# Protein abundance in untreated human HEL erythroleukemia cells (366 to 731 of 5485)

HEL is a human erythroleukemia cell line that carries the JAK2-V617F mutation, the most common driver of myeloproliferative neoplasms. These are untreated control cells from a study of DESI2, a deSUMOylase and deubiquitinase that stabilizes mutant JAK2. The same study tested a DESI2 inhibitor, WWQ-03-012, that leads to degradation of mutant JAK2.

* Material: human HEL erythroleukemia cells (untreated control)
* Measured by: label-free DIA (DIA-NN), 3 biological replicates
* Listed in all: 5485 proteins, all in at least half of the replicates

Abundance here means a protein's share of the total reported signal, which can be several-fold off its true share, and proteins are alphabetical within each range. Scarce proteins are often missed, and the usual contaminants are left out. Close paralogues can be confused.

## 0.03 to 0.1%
* Medium-chain specific acyl-CoA dehydrogenase, mitochondrial (ACADM) [P11310]
* Acetyl-CoA acetyltransferase, mitochondrial (ACAT1) [P24752]
* Apoptotic chromatin condensation inducer in the nucleus (ACIN1) [Q9UKV3]
* Cytosolic acyl coenzyme A thioester hydrolase (ACOT7) [O00154]
* Low molecular weight phosphotyrosine protein phosphatase (ACP1) [P24666]
* Alpha-actinin-1 (ACTN1) [P12814]
* Alpha-centractin (ACTR1A) [P61163]
* Activator of 90 kDa heat shock protein ATPase homolog 1 (AHSA1) [O95433]
* Aldehyde dehydrogenase 1A1 (ALDH1A1) [P00352]
* Aldehyde dehydrogenase, mitochondrial (ALDH2) [P05091]
* Aldehyde dehydrogenase family 3 member A2 (ALDH3A2) [P51648]
* Annexin A1 (ANXA1) [P04083]
* Annexin A5 (ANXA5) [P08758]
* DNA repair nuclease/redox regulator APEX1 (APEX1) [P27695]
* Coatomer subunit delta (ARCN1) [P48444]
* ADP-ribosylation factor 3 (ARF3/ARF1) [P61204]
* Rho GDP-dissociation inhibitor 1 (ARHGDIA) [P52565]
* ADP-ribosylation factor-like protein 8B (ARL8B) [Q9NVJ2]
* Bifunctional purine biosynthesis protein ATIC (ATIC) [P31939]
* Sodium/potassium-transporting ATPase subunit alpha-1 (ATP1A1) [P05023]
* Sarcoplasmic/endoplasmic reticulum calcium ATPase 2 (ATP2A2) [P16615]
* Sarcoplasmic/endoplasmic reticulum calcium ATPase 3 (ATP2A3) [Q93084]
* ATP synthase F(1) complex subunit epsilon, mitochondrial (ATP5F1E/ATP5F1EP2) [P56381]
* ATPase inhibitor, mitochondrial (ATP5IF1) [Q9UII2]
* ATP synthase F(0) complex subunit f, mitochondrial (ATP5MF) [P56134]
* ATP synthase peripheral stalk subunit b, mitochondrial (ATP5PB) [P24539]
* ATP synthase peripheral stalk subunit F6, mitochondrial (ATP5PF) [P18859]
* ATP synthase peripheral stalk subunit OSCP, mitochondrial (ATP5PO) [P48047]
* V-type proton ATPase catalytic subunit A (ATP6V1A) [P38606]
* V-type proton ATPase subunit E 1 (ATP6V1E1) [P36543]
* Ataxin-2-like protein (ATXN2L) [Q8WWM7]
* Aurora kinase B (AURKB) [Q96GD4]
* Bcl-2-associated transcription factor 1 (BCLAF1) [Q9NYF8]
* Basigin (BSG) [P35613]
* Mitotic checkpoint protein BUB3 (BUB3) [O43684]
* eIF5-mimic protein 2 (BZW1) [Q7L1Q6]
* Complement component 1 Q subcomponent-binding protein, mitochondrial (C1QBP) [Q07021]
* Carbonic anhydrase 2 (CA2) [P00918]
* Calretinin (CALB2) [P22676]
* Catalase (CAT) [P04040]
* Carbonyl reductase [NADPH] 1 (CBR1) [P16152]
* Chromobox protein homolog 3 (CBX3) [Q13185]
* Cell cycle and apoptosis regulator protein 2 (CCAR2) [Q8N163]
* Hsp90 co-chaperone Cdc37 (CDC37) [Q16543]
* CDGSH iron-sulfur domain-containing protein 2 (CISD2) [Q8N5K1]
* Carboxymethylenebutenolidase homolog (CMBL) [Q96DG6]
* Cytosolic non-specific dipeptidase (CNDP2) [Q96KP4]
* Cytochrome c oxidase subunit 2 (COX2) [G9LKX8]
* Cytochrome c oxidase subunit 6B1 (COX6B1) [P14854]
* Cysteine-rich protein 1 (CRIP1) [P50238]
* Exportin-2 (CSE1L) [P55060]
* Cystatin-B (CSTB) [P04080]
* Cathepsin B (CTSB) [P07858]
* NADH-cytochrome b5 reductase 3 (CYB5R3) [P00387]
* Cytochrome c1, heme protein, mitochondrial (CYC1) [P08574]
* Cytochrome c (CYCS) [P99999]
* Aspartate--tRNA ligase, cytoplasmic (DARS1) [P14868]
* DAZ-associated protein 1 (DAZAP1) [Q96EP5]
* Acyl-CoA-binding protein (DBI) [P07108]
* D-dopachrome decarboxylase (DDT) [P30046]
* ATP-dependent RNA helicase DDX1 (DDX1) [Q92499]
* Probable ATP-dependent RNA helicase DDX17 (DDX17) [Q92841]
* Nucleolar RNA helicase 2 (DDX21) [Q9NR30]
* 2,4-dienoyl-CoA reductase [(3E)-enoyl-CoA-producing], mitochondrial (DECR1) [Q16698]
* Probable rRNA-processing protein EBP2 (EBNA1BP2) [Q99848]
* Eukaryotic translation initiation factor 3 subunit A (EIF3A) [Q14152]
* Eukaryotic translation initiation factor 3 subunit E (EIF3E) [P60228]
* Eukaryotic translation initiation factor 3 subunit G (EIF3G) [O75821]
* Eukaryotic translation initiation factor 3 subunit H (EIF3H) [O15372]
* Eukaryotic translation initiation factor 3 subunit L (EIF3L) [Q9Y262]
* Eukaryotic translation initiation factor 4H (EIF4H) [Q15056]
* Eukaryotic translation initiation factor 6 (EIF6) [P56537]
* ELAV-like protein 1 (ELAVL1) [Q15717]
* Bifunctional glutamate/proline--tRNA ligase (EPRS1) [P07814]
* S-formylglutathione hydrolase (ESD) [P10768]
* Electron transfer flavoprotein subunit alpha, mitochondrial (ETFA) [P13804]
* Electron transfer flavoprotein subunit beta (ETFB) [P38117]
* Fatty acid-binding protein 5 (FABP5) [Q01469]
* Fumarylacetoacetase (FAH) [P16930]
* Fatty acid synthase (FASN) [P49327]
* rRNA 2'-O-methyltransferase fibrillarin (FBL) [P22087]
* Flap endonuclease 1 (FEN1) [P39748]
* Fermitin family homolog 3 (FERMT3) [Q86UX7]
* Peptidyl-prolyl cis-trans isomerase FKBP1A (FKBP1A) [P62942]
* Peptidyl-prolyl cis-trans isomerase FKBP4 (FKBP4) [Q02790]
* Ras GTPase-activating protein-binding protein 1 (G3BP1) [Q13283]
* Glycine--tRNA ligase (GARS1) [P41250]
* Trifunctional purine biosynthetic protein adenosine-3 (GART) [P22102]
* Glutamine amidotransferase-like class 1 domain-containing protein 3, mitochondrial (GATD3) [P0DPI2]
* Lactoylglutathione lyase (GLO1) [Q04760]
* Glutaredoxin-3 (GLRX3) [O76003]
* GMP synthase [glutamine-hydrolyzing] (GMPS) [P49915]
* Guanine nucleotide-binding protein G(i) subunit alpha-3 (GNAI3) [P08754]
* Guanine nucleotide-binding protein G(I)/G(S)/G(T) subunit beta-2 (GNB2) [P62879]
* Aspartate aminotransferase, cytoplasmic (GOT1) [P17174]
* Aspartate aminotransferase, mitochondrial (GOT2) [P00505]
* Putative histone H2B type 2-C (H2BC20P/H2BC19P) [Q6DN03]
* Trifunctional enzyme subunit alpha, mitochondrial (HADHA) [P40939]
* Trifunctional enzyme subunit beta, mitochondrial (HADHB) [P55084]
* Lymphoid-specific helicase (HELLS) [Q9NRZ9]
* HLA class I histocompatibility antigen, A alpha chain (HLA-A) [P04439]
* HLA class I histocompatibility antigen, B alpha chain (HLA-B) [P01889]
* Signal peptide peptidase (HM13) [Q8TCT9]
* Heterogeneous nuclear ribonucleoprotein A0 (HNRNPA0) [Q13151]
* Heterogeneous nuclear ribonucleoprotein A/B (HNRNPAB) [Q99729]
* Heterogeneous nuclear ribonucleoprotein F (HNRNPF) [P52597]
* Heterogeneous nuclear ribonucleoprotein H3 (HNRNPH3) [P31942]
* Heterogeneous nuclear ribonucleoprotein R (HNRNPR) [O43390]
* Interferon-induced transmembrane protein 3 (IFITM3) [Q01628]
* Interleukin enhancer-binding factor 2 (ILF2) [Q12905]
* Inositol-3-phosphate synthase 1 (ISYNA1) [Q9NPH2]
* Far upstream element-binding protein 2 (KHSRP) [Q92945]
* Kinesin-like protein KIF2C (KIF2C) [Q99661]
* Lysosome-associated membrane glycoprotein 1 (LAMP1) [P11279]
* Lamin-B2 (LMNB2) [Q03252]
* Leucine-rich PPR motif-containing protein, mitochondrial (LRPPRC) [P42704]
* Leukotriene A-4 hydrolase (LTA4H) [P09960]
* Putative RNA-binding protein Luc7-like 2 (LUC7L2) [Q9Y383]
* Acyl-protein thioesterase 1 (LYPLA1) [O75608]
* Protein mago nashi homolog (MAGOH/MAGOHB) [P61326]
* Microtubule-associated protein 4 (MAP4) [P27816]
* S-adenosylmethionine synthase isoform type-2 (MAT2A) [P31153]
* DNA replication licensing factor MCM2 (MCM2) [P49736]
* DNA replication licensing factor MCM5 (MCM5) [P33992]
* DNA replication licensing factor MCM6 (MCM6) [Q14566]
* DNA replication licensing factor MCM7 (MCM7) [P33993]
* 55 kDa erythrocyte membrane protein (MPP1) [Q00013]
* Large ribosomal subunit protein bL12m (MRPL12) [P52815]
* Metallothionein-2 (MT2A) [P02795]
* C-1-tetrahydrofolate synthase, cytoplasmic (MTHFD1) [P11586]
* Myosin regulatory light chain 12B (MYL12B/MYL12A) [O14950]
* Nucleosome assembly protein 1-like 1 (NAP1L1) [P55209]
* Cytochrome c oxidase subunit NDUFA4 (NDUFA4) [O00483]
* Na(+)/H(+) exchange regulatory cofactor NHE-RF1 (NHERF1) [O14745]
* Nucleolar and coiled-body phosphoprotein 1 (NOLC1) [Q14978]
* Nuclear pore complex protein Nup93 (NUP93) [Q8N1F7]
* Nuclear transport factor 2 (NUTF2) [P61970]
* Obg-like ATPase 1 (OLA1) [Q9NTK5]
* Polyadenylate-binding protein 4 (PABPC4) [Q13310]
* Poly [ADP-ribose] polymerase 1 (PARP1) [P09874]
* Protein-L-isoaspartate(D-aspartate) O-methyltransferase (PCMT1) [P22061]
* ATP-dependent 6-phosphofructokinase, platelet type (PFKP) [Q01813]
* 6-phosphogluconolactonase (PGLS) [O95336]
* D-3-phosphoglycerate dehydrogenase (PHGDH) [O43175]
* Proteolipid protein 2 (PLP2) [Q04941]
* DNA polymerase epsilon subunit 3 (POLE3) [Q9NRF9]
* Inorganic pyrophosphatase (PPA1) [Q15181]
* Peptidyl-prolyl cis-trans isomerase H (PPIH) [O43447]
* Protein phosphatase 1G (PPM1G) [O15355]
* Serine/threonine-protein phosphatase 2A catalytic subunit alpha isoform (PPP2CA) [P67775]
* Prosaposin (PSAP) [P07602]
* Proteasome subunit alpha type-3 (PSMA3) [P25788]
* Proteasome subunit alpha type-4 (PSMA4) [P25789]
* Proteasome subunit alpha type-5 (PSMA5) [P28066]
* Proteasome subunit alpha type-7 (PSMA7) [O14818]
* Proteasome subunit beta type-1 (PSMB1) [P20618]
* Proteasome subunit beta type-10 (PSMB10) [P40306]
* Proteasome subunit beta type-2 (PSMB2) [P49721]
* Proteasome subunit beta type-4 (PSMB4) [P28070]
* Proteasome subunit beta type-9 (PSMB9) [P28065]
* 26S proteasome regulatory subunit 6B (PSMC4) [P43686]
* 26S proteasome non-ATPase regulatory subunit 13 (PSMD13) [Q9UNM6]
* 26S proteasome non-ATPase regulatory subunit 7 (PSMD7) [P51665]
* Proteasome activator complex subunit 2 (PSME2) [Q9UL46]
* Tyrosine-protein phosphatase non-receptor type 6 (PTPN6) [P29350]
* Poly(U)-binding-splicing factor PUF60 (PUF60) [Q9UHX1]
* Ras-related protein Rab-10 (RAB10) [P61026]
* Ras-related protein Rab-11A (RAB11A) [P62491]
* Ras-related protein Rab-1A (RAB1A) [P62820]
* Protein RCC2 (RCC2) [Q9P258]
* Transforming protein RhoA (RHOA) [P61586]
* Ribonuclease inhibitor (RNH1) [P13489]
* Large ribosomal subunit protein eL20 (RPL18A) [Q02543]
* Large ribosomal subunit protein eL21 (RPL21) [P46778]
* Large ribosomal subunit protein eL28 (RPL28) [P46779]
* Large ribosomal subunit protein eL42 (RPL36A) [P83881]
* Ribosomal protein eL42-like (RPL36AL) [Q969Q0]
* Large ribosomal subunit protein uL6 (RPL9) [P32969]
* Small ribosomal subunit protein eS17 (RPS17) [P08708]
* Small ribosomal subunit protein eS24 (RPS24) [P62847]
* Small ribosomal subunit protein uS14 (RPS29) [P62273]
* Remodeling and spacing factor 1 (RSF1) [Q96T23]
* Reticulon-3 (RTN3) [O95197]
* Reticulon-4 (RTN4) [Q9NQC3]
* RuvB-like 1 (RUVBL1) [Q9Y265]
* Protein S100-A11 (S100A11) [P31949]
* SAP domain-containing ribonucleoprotein (SARNP) [P82979]
* Serine--tRNA ligase, mitochondrial (SARS2) [Q9NP81]
* Splicing factor 3B subunit 1 (SF3B1) [O75533]
* Splicing factor 3B subunit 2 (SF3B2) [Q13435]
* S-phase kinase-associated protein 1 (SKP1) [P63208]
* Neutral amino acid transporter B(0) (SLC1A5) [Q15758]
* Amino acid transporter heavy chain SLC3A2 (SLC3A2) [P08195]
* Small acidic protein (SMAP) [O00193]
* Staphylococcal nuclease domain-containing protein 1 (SND1) [Q7KZF4]
* U1 small nuclear ribonucleoprotein 70 kDa (SNRNP70) [P08621]
* U1 small nuclear ribonucleoprotein A (SNRPA) [P09012]
* U2 small nuclear ribonucleoprotein A' (SNRPA1) [P09661]
* Small nuclear ribonucleoprotein-associated proteins B and B' (SNRPB) [P14678]
* Small nuclear ribonucleoprotein Sm D2 (SNRPD2) [P62316]
* Small nuclear ribonucleoprotein Sm D3 (SNRPD3) [P62318]
* Putative small nuclear ribonucleoprotein G-like protein 15 (SNRPGP15/SNRPG) [A8MWD9]
* NHP2-like protein 1 (SNU13) [P55769]
* Leukosialin (SPN) [P16150]
* Sorcin (SRI) [P30626]
* Spermidine synthase (SRM) [P19623]
* Signal recognition particle 14 kDa protein (SRP14) [P37108]
* Signal recognition particle 9 kDa protein (SRP9) [P49458]
* Serrate RNA effector molecule homolog (SRRT) [Q9BXP5]
* Serine/arginine-rich splicing factor 10 (SRSF10) [O75494]
* Serine/arginine-rich splicing factor 7 (SRSF7) [Q16629]
* Lupus La protein (SSB) [P05455]
* Single-stranded DNA-binding protein, mitochondrial (SSBP1) [Q04837]
* Translocon-associated protein subunit alpha (SSR1) [P43307]
* Hsc70-interacting protein (ST13) [P50502]
* Stathmin (STMN1) [P16949]
* Stomatin-like protein 2, mitochondrial (STOML2) [Q9UJZ1]
* Serine-threonine kinase receptor-associated protein (STRAP) [Q9Y3F4]
* Tapasin (TAPBP) [O15533]
* Threonine--tRNA ligase 1, cytoplasmic (TARS1) [P26639]
* Mitochondrial import inner membrane translocase subunit Tim9 (TIMM9) [Q9Y5J7]
* Thymidine kinase, cytosolic (TK1) [P04183]
* Talin-1 (TLN1) [Q9Y490]
* Voltage-gated monoatomic cation channel TMEM109 (TMEM109) [Q9BVC6]
* Transmembrane protein 33 (TMEM33) [P57088]
* Mitochondrial import receptor subunit TOM20 homolog (TOMM20) [Q15388]
* Mitochondrial import receptor subunit TOM5 homolog (TOMM5) [Q8N4H5]
* DNA topoisomerase 2-alpha (TOP2A) [P11388]
* Transformer-2 protein homolog beta (TRA2B) [P62995]
* Thioredoxin domain-containing protein 5 (TXNDC5) [Q8NBS9]
* Splicing factor U2AF 35 kDa subunit (U2AF1) [Q01081]
* Splicing factor U2AF 65 kDa subunit (U2AF2) [P26368]
* Ubiquitin-associated and SH3 domain-containing protein B (UBASH3B) [Q8TF42]
* Ubiquitin-conjugating enzyme E2 D2 (UBE2D2) [P62837]
* SUMO-conjugating enzyme UBC9 (UBE2I) [P63279]
* Ubiquitin-conjugating enzyme E2 L3 (UBE2L3) [P68036]
* Ubiquitin/ISG15-conjugating enzyme E2 L6 (UBE2L6) [O14933]
* NEDD8-conjugating enzyme Ubc12 (UBE2M) [P61081]
* Ubiquitin carboxyl-terminal hydrolase isozyme L5 (UCHL5) [Q9Y5K5]
* Cytochrome b-c1 complex subunit 1, mitochondrial (UQCRC1) [P31930]
* Cytochrome b-c1 complex subunit Rieske, mitochondrial (UQCRFS1) [P47985]
* Uroporphyrinogen decarboxylase (UROD) [P06132]
* Vesicle-associated membrane protein-associated protein A (VAPA) [Q9P0L0]
* Valine--tRNA ligase (VARS1) [P26640]
* Y-box-binding protein 3 (YBX3) [P16989]
* 14-3-3 protein eta (YWHAH) [Q04917]
* Zyxin (ZYX) [Q15942]

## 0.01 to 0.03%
* ATP-binding cassette sub-family E member 1 (ABCE1) [P61221]
* Putative protein-lysine deacylase ABHD14B (ABHD14B) [Q96IU4]
* Actin-related protein 2 (ACTR2) [P61160]
* Actin-related protein 3 (ACTR3) [P61158]
* Alcohol dehydrogenase class-3 (ADH5) [P11766]
* Aminoacyl tRNA synthase complex-interacting multifunctional protein 1 (AIMP1) [Q12904]
* ADP-ribosylation factor 4 (ARF4) [P18085]
* Histone chaperone ASF1B (ASF1B) [Q9NVP2]
* ATPase family AAA domain-containing protein 3A (ATAD3A) [Q9NVI7]
* Ubiquitin-like-conjugating enzyme ATG3 (ATG3) [Q9NT62]
* Sodium/potassium-transporting ATPase subunit beta-3 (ATP1B3) [P54709]
* Beta-2-microglobulin (B2M) [P61769]
* BAG family molecular chaperone regulator 2 (BAG2) [O95816]
* Ribosome biogenesis protein BMS1 homolog (BMS1) [Q14692]
* Carbonic anhydrase 3 (CA3) [P07451]
* Calmodulin-1 (CALM1/CALM2/CALM3) [P0DP23]
* Carbonyl reductase [NADPH] 3 (CBR3) [O75828]
* Leukocyte surface antigen CD47 (CD47) [Q08722]
* Protein CDV3 homolog (CDV3) [Q9UKY7]
* Methylosome subunit pICln (CLNS1A) [P54105]
* N-acylneuraminate cytidylyltransferase (CMAS) [Q8NFW8]
* CB1 cannabinoid receptor-interacting protein 1 (CNRIP1) [Q96F85]
* Coatomer subunit gamma-1 (COPG1) [Q9Y678]
* Cleavage and polyadenylation specificity factor subunit 6 (CPSF6) [Q16630]
* CTP synthase 1 (CTPS1) [P17812]
* CYFIP-related Rac1 interactor B (CYRIB) [Q9NUQ9]
* Dolichyl-diphosphooligosaccharide--protein glycosyltransferase 48 kDa subunit (DDOST) [P39656]
* ATP-dependent RNA helicase DDX3X (DDX3X) [O00571]
* ATP-dependent RNA helicase DHX15 (DHX15) [O43143]
* Dihydrolipoyllysine-residue acetyltransferase component of pyruvate dehydrogenase complex, mitochondrial (DLAT) [P10515]
* Dihydrolipoyl dehydrogenase, mitochondrial (DLD) [P09622]
* DnaJ homolog subfamily A member 2 (DNAJA2) [O60884]
* Cytoplasmic dynein 1 light intermediate chain 1 (DYNC1LI1) [Q9Y6G9]
* Delta(3,5)-Delta(2,4)-dienoyl-CoA isomerase, mitochondrial (ECH1) [Q13011]
* Eukaryotic translation initiation factor 2 subunit 1 (EIF2S1) [P05198]
* Eukaryotic translation initiation factor 2 subunit 2 (EIF2S2) [P20042]
* Eukaryotic translation initiation factor 3 subunit F (EIF3F) [O00303]
* Eukaryotic translation initiation factor 3 subunit I (EIF3I) [Q13347]
* Eukaryotic translation initiation factor 3 subunit K (EIF3K) [Q9UBQ5]
* Eukaryotic translation initiation factor 4E (EIF4E) [P06730]
* Eukaryotic translation initiation factor 4E-binding protein 1 (EIF4EBP1) [Q13541]
* Alpha-endosulfine (ENSA) [O43768]
* Endothelial cell-selective adhesion molecule (ESAM) [Q96AP7]
* Peptidyl-prolyl cis-trans isomerase FKBP5 (FKBP5) [Q13451]
* Neutral alpha-glucosidase AB (GANAB) [Q14697]
* Guanine nucleotide-binding protein G(i) subunit alpha-2 (GNAI2) [P04899]
* GrpE protein homolog 1, mitochondrial (GRPEL1) [Q9HAV7]
* Histone H1.0 (H1-0) [P07305]
* Hepatoma-derived growth factor (HDGF) [P51858]
* Vigilin (HDLBP) [Q00341]
* High mobility group protein B3 (HMGB3) [O15347]
* Heat shock protein 105 kDa (HSPH1) [Q92598]
* Isocitrate dehydrogenase [NADP], mitochondrial (IDH2) [P48735]
* Phosphatidylinositol 3,4,5-trisphosphate 5-phosphatase 1 (INPP5D) [Q92835]
* Kinesin-like protein KIFC1 (KIFC1) [Q9BW19]
* Leucine--tRNA ligase, cytoplasmic (LARS1) [Q9P2J5]
* Vesicular integral-membrane protein VIP36 (LMAN2) [Q12907]
* Cation-dependent mannose-6-phosphate receptor (M6PR) [P20645]
* Multiple C2 and transmembrane domain-containing protein 2 (MCTP2) [Q6DN12]
* Protein LYRIC (MTDH) [Q86UE4]
* Bifunctional methylenetetrahydrofolate dehydrogenase/cyclohydrolase, mitochondrial (MTHFD2) [P13995]
* Myosin light chain 4 (MYL4) [P12829]
* N-alpha-acetyltransferase 15, NatA auxiliary subunit (NAA15) [Q9BXJ9]
* Nicastrin (NCSTN) [Q92542]
* Nicotinamide N-methyltransferase (NNMT) [P40261]
* Platelet-activating factor acetylhydrolase IB subunit alpha1 (PAFAH1B3) [Q15102]
* Serine/threonine-protein kinase PAK 2 (PAK2) [Q13177]
* Programmed cell death 6-interacting protein (PDCD6IP) [Q8WUM4]
* Protein disulfide-isomerase A4 (PDIA4) [P13667]
* Prefoldin subunit 2 (PFDN2) [Q9UHV9]
* Phosphopentomutase (PGM2) [Q96G03]
* Inorganic pyrophosphatase 2, mitochondrial (PPA2) [Q9H2U2]
* Peptidyl-prolyl cis-trans isomerase-like 1 (PPIL1) [Q9Y3C6]
* Serine/threonine-protein phosphatase PP1-alpha catalytic subunit (PPP1CA) [P62136]
* cAMP-dependent protein kinase type I-alpha regulatory subunit (PRKAR1A) [P10644]
* Pre-mRNA-processing factor 6 (PRPF6) [O94906]
* Protein PRRC2C (PRRC2C) [Q9Y520]
* Phosphoserine aminotransferase (PSAT1) [Q9Y617]
* 26S proteasome non-ATPase regulatory subunit 1 (PSMD1) [Q99460]
* 26S proteasome non-ATPase regulatory subunit 2 (PSMD2) [Q13200]
* 26S proteasome non-ATPase regulatory subunit 8 (PSMD8) [P48556]
* Polypyrimidine tract-binding protein 2 (PTBP2) [Q9UKA9]
* Ras-related protein Rab-5C (RAB5C) [P51148]
* Ras-related protein Rab-6B (RAB6B) [Q9NRW1]
* Rab-like protein 3 (RABL3) [Q5HYI8]
* UV excision repair protein RAD23 homolog B (RAD23B) [P54727]
* Arginine--tRNA ligase, cytoplasmic (RARS1) [P54136]
* RNA-binding protein 8A (RBM8A) [Q9Y5S9]
* Rho-related GTP-binding protein RhoG (RHOG) [P84095]
* Large ribosomal subunit protein eL32 (RPL32) [P62910]
* Ribosomal L1 domain-containing protein 1 (RSL1D1) [O76021]
* RuvB-like 2 (RUVBL2) [Q9Y230]
* Scaffold attachment factor B2 (SAFB2) [Q14151]
* Histone deacetylase complex subunit SAP18 (SAP18) [O00422]
* Small COPII coat GTPase SAR1A (SAR1A) [Q9NR31]
* Succinate dehydrogenase [ubiquinone] flavoprotein subunit, mitochondrial (SDHA) [P31040]
* Leukocyte elastase inhibitor (SERPINB1) [P30740]
* Splicing factor 3A subunit 1 (SF3A1) [Q15459]
* Splicing factor 3A subunit 3 (SF3A3) [Q12874]
* Splicing factor 3B subunit 3 (SF3B3) [Q15393]
* Large neutral amino acids transporter small subunit 1 (SLC7A5) [Q01650]
* Small nuclear ribonucleoprotein E (SNRPE) [P62304]
* Sorting nexin-3 (SNX3) [O60493]
* Superoxide dismutase [Mn], mitochondrial (SOD2) [P04179]
* Signal peptidase complex subunit 3 (SPCS3) [P61009]
* Serine/arginine repetitive matrix protein 2 (SRRM2) [Q9UQ35]
* Serine/arginine-rich splicing factor 6 (SRSF6) [Q13247]
* Translocon-associated protein subunit delta (SSR4) [P51571]
* FACT complex subunit SSRP1 (SSRP1) [Q08945]
* Stomatin (STOM) [P27105]
* Dolichyl-diphosphooligosaccharide--protein glycosyltransferase subunit STT3A (STT3A) [P46977]
* TAR DNA-binding protein 43 (TARDBP) [Q13148]
* Thromboxane-A synthase (TBXAS1) [P24557]
* Thyroid hormone receptor-associated protein 3 (THRAP3) [Q9Y2W1]
* Thioredoxin-related transmembrane protein 1 (TMX1) [Q9H3N1]
* Twinfilin-2 (TWF2) [Q6IBS0]
* SUMO-activating enzyme subunit 2 (UBA2) [Q9UBT2]
* Ubiquitin-conjugating enzyme E2 variant 2 (UBE2V2) [Q15819]
* Non-selective voltage-gated ion channel VDAC3 (VDAC3) [Q9Y277]